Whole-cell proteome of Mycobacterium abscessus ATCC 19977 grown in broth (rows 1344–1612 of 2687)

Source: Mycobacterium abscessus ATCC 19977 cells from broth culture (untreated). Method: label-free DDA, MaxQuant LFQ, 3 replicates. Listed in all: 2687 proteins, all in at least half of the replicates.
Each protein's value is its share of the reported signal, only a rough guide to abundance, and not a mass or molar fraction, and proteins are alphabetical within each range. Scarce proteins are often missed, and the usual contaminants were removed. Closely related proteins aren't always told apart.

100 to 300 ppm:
Cyanate hydratase (cynS); 1-deoxy-D-xylulose 5-phosphate reductoisomerase (dxr); Phosphoglucosamine mutase (glmM); Terminal beta-(1->2)-arabinofuranosyltransferase C-terminal domain-containing protein (MAB_0174); Glycolipid-binding family protein (MAB_0265); Putative cyclopropane-fatty-acyl-phospholipid synthase (MAB_0310c); PknH_C domain-containing protein (MAB_0352); Probable peptide ABC transporter DppA (MAB_0426); Probable copper-transporting ATPase (MAB_0449); Diacylglycerol O-acyltransferase (MAB_0507); Putative glycerophosphoryl diester phosphodiesterase (GlpQ) (MAB_0573); Possible 2,3-dihydroxybiphenyl 1,2-dioxygenase (MAB_0585); Proline and glycine rich transmembrane protein (MAB_0651c); GCV_T domain-containing protein (MAB_0730c); Putative transferase (MAB_0867c); Probable dihydrodipicolinate synthetase DapA (MAB_1047c); AAA_23 domain-containing protein (MAB_1096); Methyltransferase type 11 domain-containing protein (MAB_1291); Putative lipoprotein LpqW (MAB_1315); Probable sugar ABC transporter, sugar-binding protein LpqY (MAB_1372); Probable short-chain dehydrogenase/reductase (MAB_1389c); VOC domain-containing protein (MAB_1462c); DUF3817 domain-containing protein (MAB_1464); Probable monooxygenase, FAD-binding (MAB_1646c); Probable ArsR-family transcriptional regulator (MAB_1679c); D-alanyl-D-alanine dipeptidase (MAB_1843); PPE family protein (MAB_1895c); DUF8174 domain-containing protein (MAB_1958c); Probable polyprenyl synthetase (MAB_1992c); Putative hydrolase (Alpha/beta fold) (MAB_2045).
Probable monooxygenase (MAB_2294c); Putative transcriptional regulator, MarR family (MAB_2472c); Branched-chain amino acid ABC transporter (LivF) (MAB_2622c); Cysteine desulfurase (MAB_2746c); Nucleotide-binding protein MAB_2783c (MAB_2783c); Putative cytoplasmic peptidase PepQ (MAB_2838c); Response regulator receiver protein (MAB_2956); Alanine rich transmembrane protein (MAB_3004); DUF5642 domain-containing protein (MAB_3162c); Probable D-alanyl-D-alanine carboxypeptidase DacB (MAB_3234); Putative transcriptional regulator, IclR family (MAB_3295); Pyrrolo-quinoline quinone repeat domain-containing protein (MAB_3379); Phosphoglucomutase (alpha-D-glucose-1,6-bisphosphate-dependent) (MAB_3450c); Uncharacterized protein (MAB_3492c); Cys-tRNA(Pro)/Cys-tRNA(Cys) deacylase (MAB_3544); Probable phosphomannomutase PmmB (MAB_3661); NlpC/P60 domain-containing protein (MAB_3664); Rv3651-like N-terminal domain-containing protein (MAB_3668); Cytidine deaminase (MAB_3672c); Putative protease (MAB_3758); Ferritin domain-containing protein (MAB_3900c); CMD domain-containing protein (MAB_3943); VOC domain-containing protein (MAB_3948); Histidine phosphatase family protein (MAB_3977c); Delta-aminolevulinic acid dehydratase (MAB_3990c); Transcriptional regulator/sugar kinase (MAB_4059c); Possible TetR-family transcriptional regulator (MAB_4086); Putative Na+/H+ antiporter (MAB_4246); Fructose-bisphosphate aldolase (MAB_4257c); Putative hydrolase, alpha/beta fold (MAB_4300).
Putative short-chain dehydrogenase/reductase (MAB_4335); Probable fatty-acid-CoA synthetase FadD (MAB_4340c); Lipoprotein (MAB_4581c); Putative S-adenosyl-L-methionine-dependent methyltransferase MAB_4584c (MAB_4584c); Putative transcriptional regulator, TetR family (MAB_4710c); Possible phosphotransferase (MAB_4837c); Acetyltransferase (MAB_4948c); UDP-N-acetylenolpyruvoylglucosamine reductase (murB); GTPase Obg (obg); ATP-dependent 6-phosphofructokinase (pfkA); Thymidylate kinase (tmk).

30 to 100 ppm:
Adenine phosphoribosyltransferase (apt); Arginine repressor (argR); 3-dehydroquinate dehydratase (aroQ); Glutamate--cysteine ligase EgtA (egtA); Methionyl-tRNA formyltransferase (fmt); Lipid II isoglutaminyl synthase (glutamine-hydrolyzing) subunit GatD (gatD); Glutamyl-tRNA reductase (hemA); CbiA domain-containing protein (MAB_0058c); Probable lipase LipE (MAB_0064c); POLIIIAc domain-containing protein (MAB_0097); Probable phosphoglycerate mutase (MAB_0133); Putative transcriptional regulator, TetR family (MAB_0138); Uncharacterized protein (MAB_0154); Probable phosphotransferase (MAB_0163c); Putative acyltransferase (MAB_0166); Probable glycosyl transferase (MAB_0202c); Putative MarR-family transcriptional regulator (MAB_0208); WXG100 family type VII secretion target (MAB_0376); SGNH_hydro domain-containing protein (MAB_0402); Possible hydrolase (Beta-lactamase-like) (MAB_0414); Putative glycosyl transferase (MAB_0505c); Probable non-ribosomal peptide synthase (MAB_0510c); Chalcone/stilbene synthase (MAB_0540); 4HBT domain-containing protein (MAB_0563).
LamB/YcsF family protein (MAB_0574c); Molybdopterin molybdenumtransferase (MAB_0640c); tRNA-dihydrouridine synthase (MAB_0753c); Probable pyruvate dehydrogenase E1 component,alpha subunit (MAB_0897c); Putative phenylacetic acid degradation protein PaaC/phenylacetate-CoA oxygenase, PaaI subunit (MAB_0908); Hypothetical aminotransferase (MAB_0949c); Ketoreductase domain-containing protein (MAB_0952); Probable sensor histidine kinase PrrB (MAB_0955c); Probable cation-transporting ATPase E (MAB_0962); Toxin (MAB_0966); Cytochrome c oxidase subunit 1 (MAB_1042c); Putative oxidoreductase (MAB_1043c); Probable class II aldolase (MAB_1048c); Probable enoyl-CoA hydratase/isomerase (MAB_1069c); Probable acyl-CoA dehydrogenase (MAB_1070c); Biotin carboxylase (MAB_1071c); Transmembrane protein (MAB_1089); Cysteine desulfurase (MAB_1093c); Probable deoxyribonuclease TatD (MAB_1129); Possible glycosyl hydrolase (MAB_1240); WXG100 family type VII secretion target (MAB_1280c); Probable O-methyltransferase OMT (MAB_1292c); Probable fatty-acid-CoA ligase FadD (MAB_1332); Probable succinyl-diaminopimelate desuccinylase (MAB_1336).
Putative transcriptional regulator, AraC family (MAB_1337c); Probable citrate lyase beta chain (MAB_1369); Uncharacterized protein (MAB_1425); Permease (MAB_1432); YrdC-like domain-containing protein (MAB_1444); HTH tetR-type domain-containing protein (MAB_1473c); DUF2017 domain-containing protein (MAB_1476); Peptidase S58 family protein (MAB_1477); Probable acyl-CoA ligase FadD (MAB_1489); Thioesterase (MAB_1562); Peptidase M48 domain-containing protein (MAB_1573c); Putative oxidoreductase (MAB_1588c); Adenylate and guanylate cyclase catalytic domain-containing protein (MAB_1591); Probable formate dehydrogenase, A chain (MAB_1593c); Probable sulfate ABC transporter, sulfate-binding protein SubI (MAB_1652); Probable sulfate ABC transporter, ATP-binding protein SysA (MAB_1655); PhoH-like protein (MAB_1668); Probable acyl-CoA dehydrogenase FadE (MAB_1851); Probable ABC transporter antibiotic-transport ATP-binding protein (MAB_1858); Probable lipid-transfer protein Ltp1/thiolase (MAB_1864); Putative oxidoreductase (MAB_1874); MspA protein (MAB_1891); AB hydrolase-1 domain-containing protein (MAB_1918); VOC domain-containing protein (MAB_1923c).
Putative_PNPOx domain-containing protein (MAB_1965c); Polyketide cyclase / dehydrase and lipid transport (MAB_1979); N-acetyltransferase domain-containing protein (MAB_1995c); Pyridoxal phosphate homeostasis protein (MAB_2011); Putative peptidyl-arginine deiminase (MAB_2026); DUF3090 domain-containing protein (MAB_2110); Probable cobalamin biosynthesis protein CobN (MAB_2201); Secreted protein (MAB_2214c); Putative transcriptional regulator, GntR (MAB_2272c); Putative membrane protein, mmpL (MAB_2301); Putative oxidoreductase (MAB_2306c); Recombinase RecA (MAB_2320c); Uncharacterized protein (MAB_2344); Pseudouridine synthase (MAB_2370); DUF881 domain-containing protein (MAB_2401); Hemophore-related protein (MAB_2488c); Proline rich protein (MAB_2498c); Phytanoyl-CoA dioxygenase (MAB_2592c); Nucleic-acid-binding protein containing a Zn-ribbon (MAB_2618); Probable lipid-transfer protein Ltp1 (Thiolase) (MAB_2619); Probable cytochrome D ubiquinol oxydase CydB (MAB_2631); HTH_58 domain-containing protein (MAB_2735c); Guanylate kinase (MAB_2823c); Probable transcriptional regulator, TetR family (MAB_2846).
Beta-lactamase (Penicillinase) (MAB_2875); Putative transcriptional regulator, TetR-family (MAB_2885); Probable aldolase (MAB_2912c); Abhydrolase_4 domain-containing protein (MAB_2977); Transmembrane protein (MAB_3013); SCO6045-like C-terminal domain-containing protein (MAB_3021c); Probable soluble pyridine nucleotide transhydrogenase (MAB_3032); Putative acetyltransferase (MAB_3072); YceI domain-containing protein (MAB_3086); Putative short chain dehydrogenase/reductase (MAB_3103c); Possible magnesium-chelatase (MAB_3157c); Alpha/beta hydrolase (MAB_3161c); L,D-TPase catalytic domain-containing protein (MAB_3165c); Histidine kinase (MAB_3173c); FAD-binding FR-type domain-containing protein (MAB_3205c); SnoaL-like domain-containing protein (MAB_3230c); Bac_luciferase domain-containing protein (MAB_3245); Low molecular weight protein antigen 6 PH domain-containing protein (MAB_3324); Uncharacterized protein (MAB_3410); Putative short-chain dehydrogenase/reductase (MAB_3420c); DUF4349 domain-containing protein (MAB_3421); Putative oxygenase (MAB_3483); Possible phosphoglycerate mutase EntD (MAB_3534); Putative fatty acid desaturase (MAB_3548c).
Putative transcriptional regulator, TetR family (MAB_3596c); Putative amino acid permease (MAB_3599c); LPPG:FO 2-phospho--lactate transferase (CofD) (MAB_3607); F420-0:gamma-glutamyl ligase (MAB_3608); Gamma-glutamylcyclotransferase (MAB_3657); Putative peptidase/amidohydrolase (MAB_3658c); Possible transposase fusion protein (MAB_3677); Probable penicillin-binding protein DacB1 (MAB_3681); Putative two-component system response regulator,LuxR family (MAB_3714c); Alanine racemase (MAB_3739c); Alpha/beta hydrolase (MAB_3744); Uncharacterized protein (MAB_3781); Luciferase-like protein (MAB_3792); Pyridoxamine 5-phosphate oxidase (MAB_3823); Putative short-chain dehydrogenase/reductase (MAB_3844c); Putative lipoprotein LprB (MAB_3856c); Activator of Hsp90 ATPase homologue 1/2-like C-terminal domain-containing protein (MAB_3863); Probable conserved secreted protein (MAB_3916c); Quercetin 2,3-dioxygenase (MAB_3941c); Possible cytochrome C-type biogenesis protein CcsA (MAB_3973c); Uncharacterized protein (MAB_4014); Sensor-like histidine kinase senX3 (MAB_4048c); L,D-TPase catalytic domain-containing protein (MAB_4061c); Transmembrane protein (MAB_4085c).
Acyl-ACP thioesterase (MAB_4096c); Probable peptidase (MAB_4130); Probable glutamine-binding protein GlnH (MAB_4223); Beta-lactamase-like protein (MAB_4231); Lumazine-binding protein (MAB_4244c); Peptidase M50 (MAB_4250); Flavohemoprotein (MAB_4269); Uncharacterized protein (MAB_4318); 2-hydroxyacid dehydrogenase family (MAB_4334); Putative transcriptional regulator, LysR family (MAB_4381c); DUF4334 domain-containing protein (MAB_4387); AHS1 domain-containing protein (MAB_4393); Polyketide cyclase / dehydrase and lipid transport (MAB_4424); Putative short chain dehydrogenase/reductase (MAB_4428); Enoyl-CoA hydratase/isomerase family (MAB_4431); Uncharacterized protein (MAB_4462c); Interferon-induced transmembrane protein (MAB_4531); Possible lysophospholipase (MAB_4551c); Possible glyoxalase/bleomycin resistance protein/ dioxygenase (MAB_4555c); Quercetin 2,3-dioxygenase (MAB_4561); Probable enoyl-CoA hydratase/isomerase (MAB_4570c); Putative acetyltransferase (MAB_4621c); Probable cytochrome P450 (MAB_4693); Methyltransf_25 domain-containing protein (MAB_4700c).
Thioredoxin-like_fold domain-containing protein (MAB_4736); Enoyl-CoA hydratase 2 (MAB_4780); DoxX family protein (MAB_4785); NERD domain-containing protein (MAB_4817); DUF1942 domain-containing protein (MAB_4857); HTH cro/C1-type domain-containing protein (MAB_4876c); Putative luciferase-like oxidoreductase (MAB_4908c); MutT/NUDIX family protein (MAB_4935); 2-succinyl-5-enolpyruvyl-6-hydroxy-3-cyclohexene-1-carboxylate synthase (menD); Demethylmenaquinone methyltransferase (menG); 1D-myo-inositol 2-acetamido-2-deoxy-alpha-D-glucopyranoside deacetylase (mshB); UDP-N-acetylmuramoylalanine--D-glutamate ligase (murD); UDP-N-acetylmuramoyl-L-alanyl-D-glutamate--2,6-diaminopimelate ligase (murE); UDP-N-acetylmuramoyl-tripeptide--D-alanyl-D-alanine ligase (murF); Na(+)/H(+) antiporter NhaA (nhaA); Bifunctional NAD(P)H-hydrate repair enzyme (nnrE); Transcriptional repressor NrdR (nrdR); Endonuclease NucS (nucS); Pyridoxine/pyridoxamine 5-phosphate oxidase (pdxH); Pyruvate dehydrogenase [ubiquinone] (poxB); Glutamate 5-kinase (proB); N5-carboxyaminoimidazole ribonucleotide synthase (purK); Dihydroorotate dehydrogenase (quinone) (pyrD); Ribosomal RNA small subunit methyltransferase H (rsmH).
Chromosome partition protein Smc (smc); SsrA-binding protein (smpB); Sec-independent protein translocase protein TatC (tatC); Thiamine-phosphate synthase (thiE); UvrABC system protein B (uvrB); Transcriptional regulator WhiB (whiB).